At2g02170 Remorin family protein, Arabidopsis thaliana

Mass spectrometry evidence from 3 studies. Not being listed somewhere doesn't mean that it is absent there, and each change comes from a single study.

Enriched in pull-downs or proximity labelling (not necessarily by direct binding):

  functional Af1521 macro domain vs non-functional G42E macro domain pull-down [ADP-ribose affinity pull-downs from leaves of Arabidopsis thaliana plants expressing dexamethasone-inducible AvrRpm1-HA, treated with dexamethasone]: quantified only in Af1521 macro (n=3)
  NRL5-miniTurbo pull-down vs promoter-only YFP-miniTurbo, both on control plates [miniTurbo proximity-labelling pull-downs from Arabidopsis thaliana seedlings]: 2.1x (n=6)
  NRL5 P335L-miniTurbo pull-down vs promoter-only YFP-miniTurbo, both on control plates [miniTurbo proximity-labelling pull-downs from Arabidopsis thaliana seedlings]: 2x (n=6)

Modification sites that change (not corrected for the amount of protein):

  S173 phosphorylation (AT2G02170): phosphite vs phosphate-starved [Arabidopsis thaliana suspension cell cultures]: 5.2x lower (n=3)
  S173 phosphorylation (AT2G02170): phosphate vs phosphite [Arabidopsis thaliana suspension cell cultures]: 6.9x higher (n=3)
  S174 phosphorylation (AT2G02170): phosphate vs phosphite [Arabidopsis thaliana suspension cell cultures]: 6.9x higher (n=3)